**BT_4677, PepSY_like domain-containing protein in Bacteroides thetaiotaomicron**

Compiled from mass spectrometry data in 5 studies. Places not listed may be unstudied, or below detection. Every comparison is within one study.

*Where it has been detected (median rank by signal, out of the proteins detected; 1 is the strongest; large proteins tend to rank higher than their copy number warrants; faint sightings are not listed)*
cultured cells; #840 of 2000 (2 studies, 800 to 890)
cultured cells (Bacteroides thetaiotaomicron with Agathobacter rectalis); #1300 of 2000 (1 study)

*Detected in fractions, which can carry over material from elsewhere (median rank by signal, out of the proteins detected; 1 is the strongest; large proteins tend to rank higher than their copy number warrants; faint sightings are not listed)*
cultured cells, outer membrane vesicles; #52 of 760 (1 study)
cultured cells, membranes; #910 of 3200 (1 study)

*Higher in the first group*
Bacteroides thetaiotaomicron grown anaerobically in mGAM medium | co-culture with Agathobacter rectalis vs mono-culture | 1.6x (n=4)
outer membrane vesicles from cultures of Bacteroides thetaiotaomicron VPI-5482 | glucose-6-phosphate dehydrogenase (BT1221) deletion vs wild type | 4.6x (n=5)
whole cells of Bacteroides thetaiotaomicron VPI-5482 | BT1221 (G6PDH) deletion vs wild type | 12x (n=6)
whole cells of Bacteroides thetaiotaomicron VPI-5482 | rokA (glucokinase) deletion vs wild type | 11x (n=5)
whole cells of Bacteroides thetaiotaomicron VPI-5482 | rokA deletion in ppGpp0 background vs ppGpp0 alone | 3.4x (n=6)

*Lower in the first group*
Bacteroides thetaiotaomicron VPI-5482 cultures in minimal medium | egg-white protein vs glucose as sole carbon source | 2.4x (n=3)
Bacteroides thetaiotaomicron VPI-5482 cultures in minimal medium | mucin vs glucose as sole carbon source | 2.3x (n=3)
Bacteroides thetaiotaomicron VPI-5482 cultures in minimal medium | soy protein vs glucose as sole carbon source | 3.2x (n=3)
whole cells of Bacteroides thetaiotaomicron VPI-5482 | ppGpp0 in rokA deletion vs rokA deletion alone | 2x (n=5)